**LIG4 (DNA ligase 4), Homo sapiens [P49917]**

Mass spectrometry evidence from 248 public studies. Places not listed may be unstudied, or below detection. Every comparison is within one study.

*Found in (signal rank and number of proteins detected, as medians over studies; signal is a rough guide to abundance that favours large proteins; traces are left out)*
* KCNR cells: rank 1800 of 8700 (1 study)
* fibroblasts (Homo sapiens with Human betaherpesvirus 5): rank 1600 of 6900 (1 study)
* THP-1 macrophages (Homo sapiens with Vaccinia virus): rank 1700 of 7200 (1 study)
* Mast97 cells: rank 1800 of 8700 (1 study)
* OVCAR-8 cells: rank 1700 of 6600 (1 study)
* NALM-6 cells: rank 1900 of 8100 (1 study)
* melanoma cells: rank 2000 of 7400 (1 study)
* HFFF-TERT fibroblasts (Homo sapiens with Human betaherpesvirus 5): rank 2200 of 7000 (2 studies, 1900 to 2500)
* aortic endothelial cells: rank 2400 of 8600 (1 study)
* low-grade serous ovarian cancer cells: rank 1500 of 3400 (1 study)
* MDA-MB-231-LM2 cells: rank 2000 of 5600 (1 study)
* MAST109 cells: rank 2600 of 8700 (1 study)
* cardiac endothelial cells: rank 2600 of 8400 (1 study)
* pleura: rank 2100 of 5500 (1 study)
* lung endothelial cells: rank 2600 of 8500 (1 study)
* brain endothelial cells: rank 2700 of 8500 (1 study)
* EBC-1 cells: rank 2400 of 7100 (1 study)
* kidney endothelial cells: rank 2700 of 8500 (1 study)
* D283 Med cells: rank 2900 of 9600 (1 study)
* fibroblasts (Homo sapiens with human cytomegalovirus): rank 2400 of 6600 (1 study)
* blood outgrowth endothelial cells: rank 2900 of 8300 (1 study)
* RC-K8 cells: rank 3000 of 7800 (1 study)
* LM2 cells: rank 2900 of 7400 (1 study)
* iPSC-derived neuronal cells: rank 3000 of 7600 (1 study)
* liver endothelial cells: rank 3200 of 8400 (1 study)
* Flp-In 293 cells: rank 3000 of 7700 (1 study)
* bone marrow mesenchymal stem cells: rank 2900 of 7100 (1 study)
* RKO cells: rank 2900 of 6600 (4 studies, 1900 to 3900)
* iPSC-derived microglia: rank 2800 of 6500 (1 study)
* osteosarcoma cells: rank 3000 of 7100 (1 study)
* BLM cells: rank 3200 of 7700 (1 study)
* A549 cells (Homo sapiens with Influenza A virus): rank 3400 of 8800 (2 studies, 2900 to 3900)
* TT cells: rank 3300 of 8100 (1 study)
* JJN-3 cells: rank 3400 of 8400 (1 study)
* iPSC-derived macrophages: rank 3600 of 9100 (1 study)
* kidney tubular epithelial cells: rank 3600 of 9200 (1 study)
* Flp-In T-REx 293 cells: rank 3400 of 8300 (1 study)
* OCI-Ly1 cells: rank 3300 of 7900 (1 study)
* giant cell tumor of bone cells: rank 3200 of 7000 (1 study)
* SK-MEL-147 cells: rank 3400 of 8000 (1 study)
* A375 cells: rank 3300 of 7100 (6 studies, 2900 to 4900)
* Ramos cells: rank 3200 of 6600 (1 study)
* MEG-01 cells: rank 3400 of 7300 (2 studies, 3000 to 3700)
* patient-derived glioblastoma cells: rank 2600 of 4100 (1 study)
* osteoblasts: rank 3400 of 7100 (1 study)
* mesangial cells: rank 3300 of 6800 (1 study)
* GAMG cells: rank 3400 of 7000 (2 studies, 2900 to 3900)
* 1321N1 cells: rank 4200 of 11000 (1 study)
* ARPE-19 cells: rank 3700 of 8300 (1 study)
* ovarian clear cell carcinoma cells: rank 3200 of 6100 (1 study)
* TIG-3 cells: rank 3400 of 6700 (1 study)
* WM239A cells: rank 3500 of 7200 (1 study)
* HL-60 cells: rank 3100 of 5600 (2 studies, 2900 to 3300)
* THP-1 macrophages: rank 3100 of 5600 (3 studies, 1600 to 3700)
* glioma stem cells: rank 3900 of 8500 (2 studies, 3400 to 4400)
* HaCaT cells (Homo sapiens with Human alphaherpesvirus 1): rank 3500 of 6600 (1 study)
* dermal microvascular endothelial cells: rank 3500 of 6700 (2 studies, 2400 to 4600)
* NCI-H929 cells: rank 4000 of 8500 (1 study)
* SK-BR-3 cells: rank 3200 of 5600 (1 study)
* KG-1a cells: rank 3400 of 6000 (1 study)
* MDA-MB-231 cells: rank 3600 of 6600 (9 studies, middle half 2500 to 3800)
* placenta barrier model: rank 3700 of 7000 (1 study)
* MEL202 R625G-DEG cells: rank 3900 of 7900 (1 study)
* HFFF2 cells (Homo sapiens with Human betaherpesvirus 5): rank 3600 of 6800 (1 study)
* fibroblasts: rank 3800 of 7300 (3 studies, 2100 to 5200)
* T47D cells: rank 3300 of 5600 (1 study)
* HUVEC: rank 3800 of 7500 (4 studies, 2500 to 4900)
* Jurkat cells: rank 3700 of 7100 (10 studies, middle half 3000 to 4000)
* MM.1S cells: rank 3900 of 7600 (2 studies, 3100 to 4700)
* hTERT RPE-1 cells: rank 3900 of 7800 (2 studies, 3100 to 4700)
* organotypic epidermis: rank 3600 of 6700 (1 study)
* HT-1080 cells: rank 4100 of 8500 (2 studies, 3500 to 4800)
* U-87 MG cells: rank 4000 of 7900 (2 studies, 3200 to 4700)
* fibroblasts (Homo sapiens with Murine respirovirus): rank 3800 of 7300 (1 study)
* soleus muscle: rank 3400 of 5800 (1 study)
* renal proximal tubular epithelial cells (Homo sapiens with BK polyomavirus): rank 3900 of 7500 (1 study)
* HFFF-TERT fibroblasts (Homo sapiens with human cytomegalovirus): rank 3400 of 5800 (1 study)
* LNCaP cells: rank 3600 of 6300 (1 study)
* HFFF-TERT fibroblasts: rank 3800 of 6900 (2 studies, 3600 to 4000)
* valve interstitial cells: rank 3900 of 7600 (1 study)
* iPSC-derived endothelial cells: rank 3700 of 6700 (1 study)
* SK-MEL-2 cells: rank 4100 of 8000 (1 study)
* SUM159PT cells: rank 3600 of 6400 (3 studies, 2700 to 4200)
* HLE-B3 cells: rank 3100 of 4600 (1 study)
* cancer cell lines: rank 3700 of 6600 (1 study)
* SNU-C5 cells (Homo sapiens with Escherichia coli): rank 4400 of 9100 (1 study)
* SU.86.86 cells: rank 4100 of 7900 (1 study)
* cancer-associated fibroblasts: rank 3800 of 6700 (2 studies, 3400 to 4100)
* SNU-C5 cells: rank 4100 of 8000 (1 study)
* bronchial epithelial cells (Homo sapiens with Severe acute respiratory syndrome-related coronavirus): rank 3400 of 5400 (1 study)
* DLD-1 cells: rank 4400 of 8900 (3 studies, 1900 to 5100)
* renal proximal tubular epithelial cells: rank 4100 of 7500 (1 study)
* HepG2 cells: rank 4000 of 7200 (2 studies, 3900 to 4100)
* iPSC-derived neurons: rank 4200 of 8100 (3 studies, 3100 to 5500)
* A673 cells: rank 3800 of 6300 (1 study)
* DAOY cells: rank 4000 of 7000 (1 study)
* urothelial cells (Homo sapiens with BK polyomavirus): rank 4200 of 7500 (1 study)
* cultured breast cell line: rank 4000 of 6900 (1 study)
* bronchial epithelial cells: rank 3600 of 5500 (1 study)
* A549 cells: rank 4400 of 8000 (7 studies, 2500 to 6100)
* glioblastoma cells: rank 4600 of 8700 (2 studies, 3400 to 5800)
* A431 cells: rank 4400 of 7900 (1 study)
* urothelial cells: rank 4300 of 7500 (1 study)
* medulloblastoma: rank 4500 of 8200 (1 study)
* bronchial epithelial cells (Homo sapiens with Severe acute respiratory syndrome coronavirus 2): rank 3600 of 5400 (1 study)
* SH-SY5Y cells: rank 4600 of 8700 (7 studies, 1900 to 5400)
* iPSC-derived neural cells: rank 4500 of 8300 (1 study)
* BT-474 cells: rank 3700 of 5600 (1 study)
* lymphoma cell lines: rank 4800 of 9100 (1 study)
* medulloblastoma tumor: rank 4500 of 8300 (1 study)
* HEK293 cells: rank 4400 of 7900 (14 studies, middle half 3200 to 4800)
* HCT116 cells: rank 4300 of 7500 (8 studies, middle half 3900 to 4800)
* neural progenitor cells: rank 4300 of 7500 (2 studies, 4000 to 4600)
* T-REx-293 cells: rank 4200 of 7100 (2 studies, 2500 to 6000)
* iPSC-derived astrocytes (Homo sapiens with JC polyomavirus): rank 4400 of 7600 (1 study)
* KYSE-270 cells: rank 4600 of 8300 (1 study)
* KG-1 cells: rank 4000 of 6000 (1 study)
* induced neurons: rank 4600 of 7800 (2 studies, 4100 to 5100)
* LPS141 cells: rank 4200 of 6600 (1 study)
* A375R cells: rank 3900 of 5600 (1 study)
* MDA-MB-468 cells: rank 4300 of 6700 (3 studies, 2700 to 4700)
* PL-21 cells: rank 4000 of 5700 (1 study)
* HEL92.1.7 cells: rank 4000 of 5800 (1 study)
* OVCAR-3 cells: rank 4900 of 8700 (2 studies, 4500 to 5400)
* K562 cells: rank 4600 of 7500 (5 studies, 3700 to 5500)
* SaOS-2 cells: rank 4500 of 7000 (1 study)
* HCCLM3 cells: rank 4100 of 5800 (1 study)
* skin organoid epidermis: rank 4500 of 7100 (1 study)
* THP-1 cells: rank 4300 of 6400 (1 study)
* prostate cancer cells: rank 5300 of 9600 (1 study)
* MRC-5 cells (Homo sapiens with Simian adenovirus Y25 with Severe acute respiratory syndrome coronavirus 2): rank 4100 of 5900 (1 study)
* HAP1 cells: rank 4600 of 7200 (6 studies, 3500 to 5900)
* MRC-5 cells: rank 4100 of 5900 (1 study)
* MV4-11 cells: rank 4800 of 8100 (2 studies, 4300 to 5400)
* hESC-derived organoids: rank 4600 of 7200 (1 study)
* U2OS cells: rank 4600 of 7000 (6 studies, 3600 to 5400)
* MCF10A cells: rank 4600 of 7300 (4 studies, 3200 to 6100)
* K029A cells: rank 4400 of 6600 (1 study)
* endothelial colony forming cells: rank 5000 of 8300 (1 study)
* umbilical vein endothelial cells: rank 4500 of 6700 (1 study)
* COR-L24 cells: rank 5100 of 8500 (1 study)
* MCF7 cells: rank 5000 of 8000 (6 studies, 2800 to 5400)
* NCI-H2030 cells: rank 5000 of 7900 (1 study)
* T24 cells: rank 4900 of 7700 (2 studies, 3900 to 5900)
* LS180 cells: rank 5800 of 11000 (1 study)
* NCI-H1975 cells: rank 5000 of 7900 (1 study)
* PANC-1 cells: rank 4800 of 7200 (2 studies, 4300 to 5200)
* mesenchymal stem cells: rank 4900 of 7500 (1 study)
* SW1463 cells: rank 5200 of 8600 (1 study)
* SK-MEL-28 cells: rank 5900 of 11000 (1 study)
* MIA PaCa-2 cells: rank 5000 of 7800 (2 studies, 4500 to 5500)
* microglia: rank 4800 of 7200 (1 study)
* HMC3 cells: rank 5100 of 8200 (1 study)
* transplanted colon organoids: rank 4700 of 6700 (1 study)
* BT-549 cells: rank 4900 of 7500 (1 study)
* HT-29 cells: rank 5500 of 9100 (3 studies, 5000 to 5700)
* iPSC-derived cardiomyocytes: rank 6000 of 11000 (1 study)
* MCF7 and T47D cells: rank 5000 of 7400 (1 study)
* MFM223 and MDA-MB-231 cells: rank 4800 of 6900 (1 study)
* BT-20 cells: rank 5200 of 8100 (1 study)
* BE(2)-C cells: rank 5000 of 7400 (1 study)
* PSN1 cells: rank 5500 of 8900 (1 study)
* HaCaT cells: rank 5400 of 8400 (3 studies, 3900 to 6100)
* HEK293T cells: rank 5100 of 7400 (7 studies, 3600 to 6500)
* colon organoids: rank 5200 of 7500 (1 study)
* iPSC-derived dopaminergic neurons: rank 5700 of 8800 (1 study)
* NCI-H660 cells: rank 6000 of 9500 (1 study)
* colorectal tumor: rank 6200 of 10000 (1 study)
* SW480 cells: rank 5600 of 8200 (4 studies, 4200 to 5800)
* Merkel cell carcinoma xenograft tumor (Homo sapiens with Mus musculus): rank 6400 of 11000 (1 study)
* induced pluripotent stem cells: rank 5900 of 8800 (2 studies, 5400 to 6300)
* HEK293 Flp-In cells: rank 5800 of 8400 (1 study)
* foreskin fibroblasts: rank 6100 of 9000 (1 study)
* embryoid bodies: rank 6300 of 9500 (1 study)
* lentoid bodies: rank 6000 of 8700 (1 study)
* PC-3 cells: rank 6100 of 9000 (1 study)

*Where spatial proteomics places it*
* nucleus: U2OS cells, NCI-H1568 cells, NCI-H1975 cells, NCI-H2009 cells, SGBS preadipocytes, CFBE41o- cells

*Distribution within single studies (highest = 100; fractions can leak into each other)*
* BT-549 cells 100, HCC1187 cells 70, SK-BR-3 cells 65, HCC1937 cells 59, down to HCC1954 cells 39
* BT-549 cells 100, MDA-MB-468 cells 69, MDA-MB-231 cells 61, HCC1599 cells 50, down to HCC2157 cells 29
* Kasumi-9 cells 100, P30-OHKUBO cells 98, 380 cells 97, BE-13 cells 95, down to ALL-PO cells 25
* Jurkat cells 100, SK-N-AS cells 81, CAL-33 cells 27, HEK293T cells 9
* RPE1 cells 100, HCT116 cells 67, U2OS cells 64, HEK293T cells 36
* Jurkat cells 100, BLM cells 92, SK-MEL-147 cells 84, LPS141 cells 81, down to NCI-H2030 cells 34
* Jurkat cells 100, RKO cells 51, GAMG cells 22, MCF7 cells 20, down to K562 cells 2
* NOMO-1 cells 100, MOLM-16 cells 54, K562 cells 17

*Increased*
* osteogenic induction for 14 days vs growth medium (day 0), mock control cells [human ASC/TERT1 adipose-derived mesenchymal stem cells carrying an empty vector]: quantified only in mock day 14 (n=3)
* SARS-CoV-2 infection (24 h) vs mock [human Calu-3 cells]: 1.3× (n=3)
* covalent PIN1 inhibitor CL41 vs DMSO [cultured human cells]: 1.4× (n=2)
* covalent PIN1 inhibitor CL71 vs DMSO [cultured human cells]: 1.5× (n=2)
* late basophilic stage vs proerythroblast/early basophilic stage [FACS-sorted erythroid cells from in vitro differentiation of human CD34+ hematopoietic stem and progenitor cells]: 1.5× (n=4)
* gefitinib-resistant HCC827/GR vs parental HCC827 [human HCC827 lung adenocarcinoma cells]: 1.8× (n=3)
* BRG1 knockout after 8 months vs early time point [human HCT116 colorectal cancer cells]: 1.4× (n=2)
* KRAS G12D vs wild-type KRAS expression [human HEK293 Flp-In T-REx cells with tetracycline-induced KRAS-APEX2 fusion]: 1.6× (n=3)
* KRAS G13D vs wild-type KRAS expression [human HEK293 Flp-In T-REx cells with tetracycline-induced KRAS-APEX2 fusion]: 1.9× (n=3)
* ATP5F1B knockout vs wild type [human HEK293 cells]: 1.8× (n=3)
* HCMV infection (72 h) vs mock, in ZAP knockout cells [human HFF-1 foreskin fibroblasts]: 1.6× (n=4)
* MVA infection with cytosine arabinoside (18 h) vs mock-infected [human HFFF-TERT telomerase-immortalised foreskin fibroblasts]: 1.3× (n=2)
* venetoclax-azacitidine resistant subline vs parental [human HL-60 acute myeloid leukemia cells]: 1.6× (n=4)
* Torin2 (24 h) vs DMSO [human HMC3 microglial cells]: 1.5× (n=3)
* day 1 vs day 0 of neuronal differentiation [H9 human embryonic stem cells differentiating into induced neurons by NGN2 induction]: 2.8× (n=2)
* day 2 vs day 0 of neuronal differentiation [H9 human embryonic stem cells differentiating into induced neurons by NGN2 induction]: 3× (n=2)
* day 4 vs day 0 of neuronal differentiation [H9 human embryonic stem cells differentiating into induced neurons by NGN2 induction]: 3.1× (n=2)
* day 6 vs day 0 of neuronal differentiation [H9 human embryonic stem cells differentiating into induced neurons by NGN2 induction]: 3.8× (n=2); this study has 3 more such comparisons
* day 7 of neuronal induction vs undifferentiated iPSCs [human iPSC-derived cells carrying doxycycline-inducible NGN2, cultured feeder-free]: 6.3× (n=3)
* day 14 of neuronal induction vs undifferentiated iPSCs [human iPSC-derived cells carrying doxycycline-inducible NGN2, cultured feeder-free]: 5.6× (n=3)
* iPSC-derived endothelial cells (day 21) vs undifferentiated iPSCs [human iPSC-derived endothelial cells vs human induced pluripotent stem cells]: 7.4× (n=3)
* day 17 of differentiation vs day 0 [human induced pluripotent stem cells differentiated into keratinocytes in culture]: 2× (n=5)
* day 3 of neuronal differentiation vs undifferentiated iPSCs [human KOLF2.1J iPSCs differentiated into neurons in culture]: 4.8× (n=5)
* day 7 of neuronal differentiation vs undifferentiated iPSCs [human KOLF2.1J iPSCs differentiated into neurons in culture]: 4.9× (n=5)
* day 10 of neuronal differentiation vs undifferentiated iPSCs [human KOLF2.1J iPSCs differentiated into neurons in culture]: 4.3× (n=5)
* day 14 of neuronal differentiation vs undifferentiated iPSCs [human KOLF2.1J iPSCs differentiated into neurons in culture]: 3.4× (n=5); this study has 2 more such comparisons
* day 4 of differentiation vs day 0 iPSCs [human Ff-I01 iPSCs differentiated into hepatocyte-like cells in 2D culture]: 3.9× (n=2)
* day 7 of differentiation vs day 0 iPSCs [human Ff-I01 iPSCs differentiated into hepatocyte-like cells in 2D culture]: 2.3× (n=3)
* day 9 of differentiation vs day 0 iPSCs [human Ff-I01 iPSCs differentiated into hepatocyte-like cells in 2D culture]: 2.1× (n=3)
* day 11 of differentiation vs day 0 iPSCs [human Ff-I01 iPSCs differentiated into hepatocyte-like cells in 2D culture]: 1.7× (n=3)
* day 21 of differentiation vs day 0 iPSCs [human Ff-I01 iPSCs differentiated into hepatocyte-like cells in 2D culture]: 3.2× (n=3)
* chronic BRAF-inhibitor resistant vs parental, both DMSO-treated [human K029A melanoma cells]: 1.9× (n=3)
* imatinib-resistant ImR vs parental K562, both drug-free [human K562 chronic myeloid leukemia cells and their imatinib-resistant derivative ImR]: 1.5× (n=4)
* co-culture with neural progenitor cells vs spheroids alone [human MCF-7 breast cancer cells FACS-sorted from 3D spheroids]: 1.4× (n=4)
* STARD7 shRNA knockdown vs control shRNA [human MCF7 breast cancer cells]: 2× (n=3)
* doxycycline-induced CTTN knockdown vs uninduced [Mel-167 circulating melanoma tumor cell line with doxycycline-inducible CTTN shRNA]: 1.6× (n=3)
* dexamethasone plus spironolactone 10 µM vs solvent control [human MM1.S multiple myeloma cells]: 1.5× (n=4)
* wheldone (1 µM, 24 h) vs DMSO [human OV231 ovarian cancer cells]: 1.7× (n=3)
* BCL2 inhibitor (72 h) vs DMSO [human high-grade serous ovarian cancer cells]: 3.4× (n=3)
* day 59 duct-like organoids vs day 13 pancreatic progenitors [pancreatic cells differentiated in vitro from human embryonic stem cell line HUES8]: 1.3× (n=3)
* 500 nM brequinar (7 days) vs DMSO [human PaTu-8902 pancreatic cancer cells]: 1.4× (n=3)
* 5 uM brequinar (7 days) vs DMSO [human PaTu-8902 pancreatic cancer cells]: 2.5× (n=3)
* VZV infection (30 h) vs uninfected [human SK-N-BE2 neuroblastoma cells]: quantified only in VZV 30 h (n=4)
* PMA-differentiated M0 macrophages vs undifferentiated THP-1 monocytes [PMA-differentiated human THP-1 macrophages vs human THP-1 cells]: 1.6× (n=3)
* prostratin vs untreated [human U1 promonocytic cells latently infected with HIV-1]: 1.5× (n=3)
* DON vs untreated [human U937 promonocytic cells]: 1.4× (n=3)
* 1 nM R1881 for 28 h vs DMSO [human VCaP prostate cancer cells after 2 days in hormone-deprived medium]: 2.3× (n=3)

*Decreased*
* SARS-CoV-2 infection vs mock [primary human brain astrocytes cultured from healthy cortical tissue]: 1.3× (n=3)
* EBV infection (7 days) vs uninfected [primary B cells isolated from human peripheral blood and cultured]: 1.5× (n=3)
* EBV infection (14 days) vs uninfected [primary B cells isolated from human peripheral blood and cultured]: 1.5× (n=3)
* EBV infection (28 days) vs uninfected [primary B cells isolated from human peripheral blood and cultured]: 1.3× (n=3)
* 6 h after induction vs uninduced, both DMSO vehicle [chromatin fraction of human BLaER1 cells]: quantified only in 0 h DMSO (n=3)
* 24 h after induction vs uninduced, both DMSO vehicle [chromatin fraction of human BLaER1 cells]: quantified only in 0 h DMSO (n=3)
* STIL vs FOXJ1-negative epithelium [laser-microdissected epithelial cells from human fallopian tube lesions and high-grade serous carcinoma]: 1.8× (n=8)
* E326K GCase overexpression vs empty vector [human Flp-In T-REx HEK293 cells inducibly expressing V5-FLAG-tagged GCase or empty vector]: 1.4× (n=2)
* ATG12 knockout vs wild type [day-12 induced neurons derived from human H9 embryonic stem cells]: 1.4× (n=3)
* iPSC 201B7 vs parental dermal fibroblasts [human induced pluripotent stem cells 201B7 vs human dermal fibroblasts HDF1388 in culture]: 2.4× (n=3)
* MALAT1 knockdown vs negative control [human LM3 hepatocellular carcinoma cells]: 3.3× (n=3)
* LNCaP prostate cancer cells vs benign RWPE-1 cells, both in MEM [human LNCaP prostate cancer cells vs human RWPE-1 benign prostate epithelial cells]: 1.5× (n=3)
* PC3 prostate cancer cells vs benign RWPE-1 cells, both in MEM [human PC3 prostate cancer cells vs human RWPE-1 benign prostate epithelial cells]: 1.9× (n=3)
* signet ring carcinoma cells vs non-cancerous epithelial cells [laser-microdissected cells from formalin-fixed prostate tissue of a patient with signet ring cell carcinoma]: 2.5× (n=3)
* day 8 vs day 0 of neuronal induction, 2D culture [human ReNcell neural stem cells differentiated into neurons]: 1.7× (n=2)
* day 18 vs day 0 of neuronal induction, 2D culture [human ReNcell neural stem cells differentiated into neurons]: 2.2× (n=2)
* day 8 vs day 0 of neuronal induction, 3D culture [human ReNcell neural stem cells differentiated into neurons]: 1.4× (n=2)
* day 18 vs day 0 of neuronal induction, 3D culture [human ReNcell neural stem cells differentiated into neurons]: 1.4× (n=2)
* 48 h after enzymatic dissociation vs undissociated monolayer [human induced pluripotent stem cell-derived retinal pigment epithelium monolayers]: 1.6× (n=3)
* KSFM vs MEM culture medium in RWPE-1 cells [human RWPE-1 benign prostate epithelial cells]: 1.5× (n=3)

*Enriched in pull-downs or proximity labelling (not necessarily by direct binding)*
* IQGAP3 promoter region 1 DNA pull-down vs control pull-down [biotinylated DNA pull-downs from nuclear extracts of human glioblastoma stem cells]: 5.7× (n=2)
* IQGAP3 promoter region 2 DNA pull-down vs control pull-down [biotinylated DNA pull-downs from nuclear extracts of human glioblastoma stem cells]: 9.1× (n=2)
* AMP-Rlig1 pull-down vs bead control, unstressed cells [pull-downs with recombinant AMP-Rlig1 from lysates of human HEK293 Rlig1-knockout cells vs pull-downs with beads alone from lysates of human HEK293 Rlig1-knockout cells]: 9.2× (n=3)

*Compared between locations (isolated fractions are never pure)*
* FOXJ1-positive vs FOXJ1-negative epithelium [laser-microdissected epithelial cells from human fallopian tube lesions and high-grade serous carcinoma]: 2.1× higher (n=25)

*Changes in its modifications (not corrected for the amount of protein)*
* K609 acetylation (P49917): HDAC3 knockout with catalytically inactive HDAC3 vs wild type [human HAP1 cells]: 1.4× lower (n=3)